# Ribosome assembly factor mrt4 (RDP1) in Arabidopsis thaliana

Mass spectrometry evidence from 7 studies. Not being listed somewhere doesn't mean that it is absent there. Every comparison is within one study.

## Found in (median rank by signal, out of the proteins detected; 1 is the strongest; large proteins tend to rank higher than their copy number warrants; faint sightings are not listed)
- mature pollen [#860 of 3700 (1 study)]
- whole plant [#2600 of 10000 (1 study)]
- seed [#4200 of 7800 (1 study)]
- seedling [#4100 of 6800 (1 study)]

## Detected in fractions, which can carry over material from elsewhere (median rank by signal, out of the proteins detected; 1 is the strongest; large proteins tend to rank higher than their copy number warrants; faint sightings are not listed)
- inflorescence, nuclei-enriched extract [#840 of 3200 (1 study)]
- cell suspension culture, soluble fraction [#1300 of 6000 (1 study)]
- seed, monosomes [#1400 of 6300 (1 study)]

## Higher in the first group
- seeds of Arabidopsis thaliana accession Col-0; imbibed (48 h) vs after-ripened seeds, monosomal fraction: 5.7× (n=3)

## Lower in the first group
- seeds of Arabidopsis thaliana accession Cvi-0 vs seeds of Arabidopsis thaliana accession Col-0; Cvi-0 vs Col-0, imbibed seeds, monosomal fraction: 4.8× (n=3)
- seeds of Arabidopsis thaliana accession Cvi-0 vs seeds of Arabidopsis thaliana accession Col-0; Cvi-0 vs Col-0, imbibed seeds, polysomal fraction: 2.8× (n=3)